## DNAJC13 (DnaJ homolog subfamily C member 13), Homo sapiens (entries 1 to 292 of 876)

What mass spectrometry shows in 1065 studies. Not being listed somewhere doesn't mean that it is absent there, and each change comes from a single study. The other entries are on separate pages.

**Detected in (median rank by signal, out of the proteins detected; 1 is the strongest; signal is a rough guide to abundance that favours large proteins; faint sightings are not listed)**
- oocytes: #17 of 1900 (1 study)
- K029A cells: #94 of 6600 (1 study)
- THP-1 macrophages (Homo sapiens with Vaccinia virus): #140 of 7200 (1 study)
- NCI-H929 cells: #220 of 8500 (1 study)
- MRC-5 cells (Homo sapiens with Simian adenovirus Y25 with Severe acute respiratory syndrome coronavirus 2): #180 of 5900 (1 study)
- OCI-Ly1 cells: #240 of 7900 (1 study)
- cervical squamous cell carcinoma cells: #220 of 6300 (1 study)
- HBLAK cells: #140 of 2400 (1 study)
- proximal tubular epithelial cells: #220 of 6400 (1 study)
- MUTZ-3 cells: #180 of 4200 (1 study)
- bone marrow-derived mesenchymal stromal cells: #80 of 650 (1 study)
- HFFF-TERT fibroblasts (Homo sapiens with human cytomegalovirus): #260 of 5800 (1 study)
- TEX cells: #280 of 6800 (1 study)
- low-density neutrophils: #200 of 3200 (1 study)
- pleura: #260 of 5500 (1 study)
- 1BR3-hTERT cells: #320 of 7400 (1 study)
- NCI-H1568 cells: #320 of 7200 (1 study)
- LM2 cells: #330 of 7400 (1 study)
- JJN-3 cells: #360 of 8400 (1 study)
- fibroblasts (Homo sapiens with Murine respirovirus): #340 of 7300 (1 study)
- HCCLM3 cells: #300 of 5800 (1 study)
- testis: #300 of 5700 (1 study)
- PEER cells: #230 of 3400 (1 study)
- fibroblasts (Homo sapiens with Human betaherpesvirus 5): #330 of 6900 (1 study)
- TIG-3 cells: #330 of 6700 (1 study)
- osteoblasts: #350 of 7100 (1 study)
- low-grade serous ovarian cancer cells: #250 of 3400 (1 study)
- renal proximal tubular epithelial cells: #380 of 7500 (1 study)
- mesangial cells: #360 of 6800 (1 study)
- renal proximal tubular epithelial cells (Homo sapiens with BK polyomavirus): #400 of 7500 (1 study)
- D283 Med cells: #450 of 9600 (1 study)
- germinal vesicle oocytes: #370 of 6000 (1 study)
- VM-Cub-1 cells: #230 of 2400 (1 study)
- 2-cell embryo: #380 of 6100 (1 study)
- HFFF2 cells: #400 of 6700 (1 study)
- neutrophils: #270 of 3100 (4 studies, 210 to 980)
- kidney tubular epithelial cells: #470 of 9200 (1 study)
- UPMM3 cells: #280 of 3200 (1 study)
- ovarian clear cell carcinoma cells: #390 of 6100 (1 study)
- SW1710 cells: #250 of 2500 (1 study)
- iPSC-derived neural cells: #470 of 8300 (1 study)
- endothelial cells: #350 of 4300 (1 study)
- HFFF-TERT fibroblasts: #450 of 6900 (2 studies, 410 to 500)
- UPMM2 cells: #300 of 3000 (1 study)
- MOLT-16 cells: #320 of 3400 (1 study)
- HFFF-TERT fibroblasts (Homo sapiens with Human betaherpesvirus 5): #470 of 7000 (2 studies, 260 to 680)
- HFFF-TERT fibroblasts (Homo sapiens with Vaccinia virus): #490 of 6900 (2 studies, 430 to 550)
- Hs 578T cells: #460 of 5600 (2 studies, 250 to 680)
- NALM-6 cells: #560 of 8100 (1 study)
- Tig120 fibroblasts: #370 of 3500 (1 study)
- synovial membrane: #530 of 7000 (1 study)
- MEL202 R625G-DEG cells: #580 of 7900 (1 study)
- valve interstitial cells: #590 of 7600 (1 study)
- MDA-MB-231-LM2 cells: #510 of 5600 (1 study)
- HFFF2 cells (Homo sapiens with Human betaherpesvirus 5): #560 of 6800 (1 study)
- bone marrow stromal stem cells: #420 of 3700 (1 study)
- MCF7 and T47D cells: #590 of 7400 (1 study)
- hCMEC/D3 cells: #530 of 5500 (2 studies, 250 to 800)
- SK-MEL-2 cells: #580 of 6600 (1 study)
- EBC-1 cells: #620 of 7100 (1 study)
- myospheres: #370 of 2500 (1 study)
- Huh7 cells (Homo sapiens with MERS coronavirus): #620 of 6900 (1 study)
- fibroblasts (Homo sapiens with human cytomegalovirus): #620 of 6600 (1 study)
- A549-hACE2 cells: #650 of 6700 (1 study)
- iPSC-derived cardioids: #550 of 4600 (1 study)
- A549-hACE2 cells (Homo sapiens with Severe acute respiratory syndrome coronavirus 2): #660 of 6700 (1 study)
- MRC-5 cells: #560 of 4700 (2 studies, 160 to 960)
- urothelial cells: #720 of 7500 (1 study)
- RC-K8 cells: #740 of 7800 (1 study)
- lentoid bodies: #780 of 8700 (1 study)
- urothelial cells (Homo sapiens with BK polyomavirus): #730 of 7500 (1 study)
- peripheral blood mononuclear cells: #660 of 6100 (4 studies, 360 to 2800)
- LNCaP AI cells: #700 of 6700 (1 study)
- Huh7 cells (Homo sapiens with SARS coronavirus): #690 of 6500 (1 study)
- blood neutrophils: #530 of 3800 (9 studies, middle half 230 to 680)
- UPMD2 cells: #490 of 3200 (1 study)
- cancer-associated fibroblasts: #710 of 6700 (2 studies, 310 to 1100)
- SNU-C5 cells (Homo sapiens with Escherichia coli): #850 of 9100 (1 study)
- KBM-7 cells: #770 of 7500 (1 study)
- A-498 cells: #770 of 7400 (1 study)
- HFF cells infected with parasites (Toxoplasma gondii with Homo sapiens): #570 of 4000 (1 study)
- giant cell tumor of bone cells: #780 of 7000 (1 study)
- monocytes (Homo sapiens with Zika virus): #500 of 2800 (1 study)
- SNU-C5 cells: #840 of 8000 (1 study)
- osteosarcoma cells: #800 of 7100 (1 study)
- 1321N1 cells: #990 of 11000 (1 study)
- COR-L24 cells: #880 of 8500 (1 study)
- GSC456 glioblastoma stem cells: #800 of 7000 (1 study)
- RT-112 cells: #490 of 2600 (1 study)
- macrophages: #590 of 3600 (2 studies, 520 to 660)
- liver sinusoidal endothelial cells: #820 of 6800 (1 study)
- peripheral blood AML blasts: #740 of 5500 (1 study)
- DKFZ-BT66 cells: #750 of 5700 (1 study)
- kidney tubulointerstitium: #830 of 6800 (1 study)
- A549 cells (Homo sapiens with Simian adenovirus Y25 with Severe acute respiratory syndrome coronavirus 2): #810 of 6400 (1 study)
- bone marrow mesenchymal stem cells: #770 of 5500 (2 studies, 520 to 1000)
- synovial fibroblasts: #800 of 6000 (1 study)
- blastocyst: #790 of 5800 (1 study)
- BT-20 cells: #940 of 8100 (1 study)
- thyroid: #460 of 1900 (1 study)
- AML blasts: #800 of 5800 (2 studies, 720 to 880)
- cultured breast cell line: #890 of 6900 (1 study)
- foreskin fibroblasts: #590 of 3000 (3 studies, 510 to 1700)
- BJ-5ta cells: #870 of 6400 (1 study)
- KYSE-270 cells: #990 of 8300 (1 study)
- myocardium: #840 of 6000 (1 study)
- iPSC-derived neuronal cells: #950 of 7600 (1 study)
- SU.86.86 cells: #980 of 7900 (1 study)
- HFF-1 cells (Homo sapiens with Human betaherpesvirus 5): #780 of 5100 (1 study)
- CD34+ bone marrow cells: #710 of 4100 (1 study)
- Hep3B2.1-7 cells: #910 of 6600 (1 study)
- placenta barrier model: #940 of 7000 (1 study)
- hepatic stellate cells: #900 of 6400 (1 study)
- HaCaT cells (Homo sapiens with Human alphaherpesvirus 1): #860 of 5800 (1 study)
- SNU-423 cells: #920 of 6600 (1 study)
- HFE145 cells: #550 of 2400 (1 study)
- Ewing sarcoma xenograft tumors (Homo sapiens with Mus musculus): #850 of 5600 (1 study)
- pericytes: #920 of 6500 (1 study)
- peripheral blood leukemia cells: #860 of 5600 (3 studies, 720 to 1000)
- N/TERT-1 keratinocytes: #960 of 6900 (1 study)
- bone marrow plasma cells: #890 of 5900 (1 study)
- astrocytes: #870 of 5600 (1 study)
- skeletal muscle myotubes: #690 of 3400 (2 studies, 200 to 1200)
- organotypic epidermis: #970 of 6700 (1 study)
- retinal pigment epithelium: #1000 of 7100 (1 study)
- iPSC-derived microglia: #830 of 4800 (4 studies, 220 to 1500)
- bladder cancer cell lines: #840 of 4900 (1 study)
- U-87 MG cells: #870 of 5200 (4 studies, 820 to 1600)
- Panc 10.05 cells: #900 of 5500 (1 study)
- WM239A cells: #1000 of 7200 (1 study)
- midbrain organoids: #830 of 4400 (2 studies, 450 to 1200)
- UM-UC-3 cells: #810 of 4100 (2 studies, 220 to 1400)
- P12-ICHIKAWA cells: #730 of 3300 (1 study)
- cultured adipocytes: #980 of 6000 (1 study)
- iPSC-derived endothelial cells: #1000 of 6700 (1 study)
- patient-derived tumoroids: #1000 of 6600 (1 study)
- blood: #750 of 3400 (1 study)
- T2 cells: #900 of 4700 (1 study)
- GAMG cells: #1100 of 7000 (2 studies, 840 to 1300)
- TT cells: #1200 of 8100 (1 study)
- MDA-MB-435 cells: #590 of 2000 (1 study)
- Ewing sarcoma cells: #1100 of 7300 (1 study)
- NUGC-4 cells: #650 of 2300 (1 study)
- H4 cells: #970 of 5100 (1 study)
- cultured cancer cells: #1200 of 8300 (1 study)
- astrocytes (Homo sapiens with Severe acute respiratory syndrome coronavirus 2): #1000 of 5600 (1 study)
- LS1034 cells: #1200 of 7900 (1 study)
- placental villi (Homo sapiens with Zika virus): #780 of 3200 (1 study)
- placental villi: #780 of 3200 (1 study)
- skin-derived mast cells: #880 of 4100 (1 study)
- skin fibroblasts: #890 of 4100 (9 studies, middle half 880 to 2100)
- HPAC cells: #1100 of 6100 (1 study)
- SaOS-2 cells: #1000 of 5400 (2 studies, 840 to 1200)
- pelvis: #1000 of 5400 (1 study)
- KM12L4a cells: #1100 of 5600 (1 study)
- intermediate monocytes: #910 of 4100 (1 study)
- dermal microvascular endothelial cells: #1200 of 6700 (2 studies, 170 to 2200)
- PC-3 and PC-3M cells: #730 of 2600 (1 study)
- T24 cells: #1100 of 5700 (3 studies, 340 to 3000)
- white matter: #1200 of 6900 (1 study)
- meibomian gland carcinoma cells: #890 of 3800 (1 study)
- astrocytes (Homo sapiens with Human immunodeficiency virus 1 with Severe acute respiratory syndrome coronavirus 2): #1100 of 5600 (1 study)
- 92-1 cells: #800 of 2900 (1 study)
- sputum: #750 of 2600 (1 study)
- dermal lymphatic endothelial cells: #1000 of 4600 (1 study)
- HPB-ALL cells: #840 of 3200 (1 study)
- cancer cell lines: #1200 of 6900 (2 studies, 420 to 2000)
- CD34+ hematopoietic stem/progenitor cells: #1200 of 7000 (1 study)
- DKFZ-BT40 cells: #1100 of 5600 (1 study)
- SEM cells: #1400 of 8100 (1 study)
- iPSC-derived retinal pigment epithelium: #1300 of 7600 (1 study)
- cardiac fibroblasts: #740 of 2400 (1 study)
- PNT1A cells: #1100 of 5300 (1 study)
- LS180 cells: #1600 of 11000 (1 study)
- acute myeloid leukemia cells: #990 of 4300 (1 study)
- dermal fibroblasts: #1100 of 5700 (9 studies, middle half 1100 to 1600)
- fibroblasts: #1200 of 5700 (6 studies, 330 to 2600)
- pancreatic tumor: #1400 of 8200 (2 studies, 960 to 1800)
- MDA-MB-468 cells: #1200 of 5600 (5 studies, 490 to 1900)
- granulosa cells: #1000 of 4600 (3 studies, 1000 to 2600)
- HUVEC: #1200 of 6300 (6 studies, 660 to 3300)
- prefrontal cortex: #1400 of 8500 (1 study)
- KCNR cells: #1500 of 8700 (1 study)
- intervertebral disc (Homo sapiens with Mycobacterium tuberculosis): #590 of 1400 (1 study)
- Calu-3 cells (Homo sapiens with Severe acute respiratory syndrome coronavirus 2): #1400 of 7400 (4 studies, 320 to 2600)
- SCC13 cells: #1100 of 4400 (1 study)
- SGBS preadipocytes: #820 of 2600 (1 study)
- pancreatic stellate cells: #1000 of 4200 (1 study)
- tumor pericytes: #1200 of 5600 (1 study)
- Mast97 cells: #1500 of 8700 (1 study)
- C-28/I2 cells: #1000 of 3800 (1 study)
- ARPE-19 cells: #1300 of 6600 (2 studies, 440 to 2200)
- Huh7 cells (Homo sapiens with Severe acute respiratory syndrome coronavirus 2): #1400 of 7600 (1 study)
- BT-549 cells: #1300 of 5900 (4 studies, 720 to 2200)
- trophectoderm-like cells: #1500 of 8600 (1 study)
- iPSC-derived astrocytes (Homo sapiens with JC polyomavirus): #1400 of 7600 (1 study)
- hTERT RPE-1 cells: #1400 of 7100 (3 studies, 270 to 2300)
- SUIT-2.028 cells: #690 of 1700 (1 study)
- PL-21 cells: #1300 of 5700 (1 study)
- GP2d cells: #1300 of 6200 (1 study)
- brain microvascular endothelial cells: #1200 of 4900 (5 studies, 760 to 1400)
- SW480 and SW620 cells: #1000 of 3700 (1 study)
- pericytes (Homo sapiens with Human immunodeficiency virus 1 with Severe acute respiratory syndrome coronavirus 2): #1300 of 6500 (1 study)
- HPNE cells: #1200 of 4900 (1 study)
- MCF-7 cells: #1300 of 6400 (20 studies, middle half 900 to 2400)
- CD4+CCR6+ T cells: #1200 of 5000 (1 study)
- SK-MEL-28 cells: #1400 of 7000 (2 studies, 1000 to 1800)
- glioblastoma cells: #1400 of 6800 (4 studies, 1200 to 1600)
- A549 cells (Homo sapiens with Human adenovirus C serotype 5): #1300 of 5600 (1 study)
- A673 cells: #1300 of 5900 (2 studies, 1000 to 1600)
- OCI-AML3 cells: #1100 of 4300 (3 studies, 970 to 2200)
- glioblastoma stem cells: #930 of 2900 (2 studies, 92 to 1800)
- lymphoblastoid cells: #1000 of 3600 (2 studies, 610 to 1500)
- SCaBER cells: #1300 of 5400 (1 study)
- A549 cells (Homo sapiens with Influenza B virus): #1300 of 5300 (1 study)
- NB1 cells: #1600 of 8300 (2 studies, 420 to 2700)
- SKM-1 cells: #1300 of 6000 (1 study)
- temporal artery: #1100 of 4200 (1 study)
- adipose tissue mast cells: #950 of 3000 (1 study)
- NCI-H838 cells: #980 of 3100 (1 study)
- mesenchymal stem cells: #1200 of 4800 (4 studies, 370 to 1400)
- ovarian tumor: #1500 of 7300 (3 studies, 1400 to 2800)
- pericytes (Homo sapiens with Severe acute respiratory syndrome coronavirus 2): #1400 of 6500 (1 study)
- cardiac organoids: #1300 of 5200 (2 studies, 190 to 2400)
- nasal mucosa: #1100 of 4000 (1 study)
- embryoid bodies: #1500 of 7200 (1 study)
- HaCaT cells: #1400 of 5800 (5 studies, 840 to 3300)
- MAST109 cells: #1700 of 8700 (1 study)
- HLE-B3 cells: #1200 of 4600 (1 study)
- 451Lu cells: #1100 of 4000 (1 study)
- MKN45 cells: #890 of 2400 (1 study)
- glioma stem cells: #1500 of 7000 (3 studies, 1400 to 1700)
- tonsil: #1300 of 5000 (1 study)
- blood platelets: #1100 of 3700 (2 studies, 620 to 1600)
- mammary xenograft tumor (Homo sapiens with Mus musculus): #1600 of 8100 (1 study)
- embryonic stem cells: #1600 of 7200 (5 studies, 640 to 4900)
- iPSC-derived macrophages: #1200 of 4500 (4 studies, 720 to 1700)
- HFF-1 cells (Homo sapiens with Monkeypox virus): #1000 of 3000 (1 study)
- craniopharyngioma: #1100 of 3600 (1 study)
- Kasumi-1 cells: #1200 of 4500 (3 studies, 1200 to 1300)
- skin mast cells: #1000 of 2900 (1 study)
- induced neurons: #1500 of 6700 (4 studies, 1300 to 2000)
- vertebra: #1400 of 5700 (1 study)
- esophagus: #1300 of 4600 (4 studies, 650 to 1600)
- SW1990 cells: #1600 of 7000 (1 study)
- tumor: #1500 of 6200 (1 study)
- gastric cancer cell lines: #1600 of 7500 (1 study)
- KMS-34 cells: #1300 of 4700 (1 study)
- metastatic pancreatic ductal adenocarcinoma tumor: #1600 of 7000 (1 study)
- 143B cells: #1300 of 4500 (1 study)
- intestine: #970 of 2600 (1 study)
- bone marrow mesenchymal stromal cells: #1300 of 4800 (2 studies, 890 to 1800)
- ME-1 cells: #1500 of 5800 (1 study)
- A549 cells (Homo sapiens with Influenza A virus): #1600 of 7100 (4 studies, 950 to 2400)
- NB4 cells: #1400 of 4900 (2 studies, 930 to 1800)
- PSN1 cells: #1900 of 8900 (1 study)
- pancreatic duct-like organoids: #1400 of 5200 (2 studies, 1200 to 1700)
- OKF6/TERT1 cells: #1300 of 4100 (1 study)
- A375 cells: #1500 of 6000 (13 studies, middle half 1400 to 2500)
- prostate tumor orthograft (Homo sapiens with Mus musculus): #1100 of 3000 (1 study)
- epithelial cells: #1100 of 2900 (1 study)
- NCI-H1975 cells: #1500 of 5500 (2 studies, 1000 to 1900)
- SET-2 cells: #1500 of 5900 (1 study)
- HSB-2 cells: #1200 of 3300 (1 study)
- kidney cortex: #1400 of 4600 (2 studies, 640 to 2100)
- A375R cells: #1500 of 5600 (1 study)
- pelvis bone marrow: #1500 of 5500 (1 study)
- iPSC-derived cardiac cells: #1700 of 6800 (1 study)
- CD4+ T cells: #1800 of 7700 (3 studies, 1100 to 2300)
- BT-474 cells: #1600 of 5800 (4 studies, 260 to 2800)
- sonicate fluid: #1100 of 2700 (1 study)
- BLM cells: #1800 of 7700 (1 study)
- SH-SY5Y cells: #1800 of 7500 (12 studies, middle half 1500 to 2600)
- THP-1 cells: #1500 of 5500 (14 studies, middle half 990 to 2700)
- liver spheroids: #1600 of 5900 (1 study)
- lung: #1500 of 5300 (6 studies, 830 to 3000)
- BxPC-3 cells: #1200 of 3400 (2 studies)
- iPSC-derived midbrain progenitor cells: #1700 of 6700 (1 study)
- bronchoalveolar lavage fluid: #1400 of 4600 (1 study)
- cardiac microtissue: #1200 of 3300 (1 study)
- heart left ventricle: #1500 of 5500 (3 studies, 790 to 1700)
- Patu-T cells: #1100 of 2800 (1 study)
- hESC-derived organoids: #1800 of 7200 (1 study)
- naive T cells: #1600 of 5400 (1 study)
- 293T cells: #1900 of 7600 (1 study)
- articular chondrocytes: #1800 of 7200 (1 study)
- MIA PaCa-2 cells: #1600 of 5600 (10 studies, middle half 640 to 2200)
- Caco-2 cells (Homo sapiens with Severe acute respiratory syndrome coronavirus 2): #1600 of 5200 (3 studies, 1000 to 2100)
- 293T cells (Homo sapiens with Severe acute respiratory syndrome coronavirus 2): #1900 of 7600 (1 study)
- keratinocytes: #1400 of 4300 (3 studies, 880 to 1900)
- dental pulp stem cells: #1400 of 4400 (1 study)
- A1847 cells: #1400 of 4400 (1 study)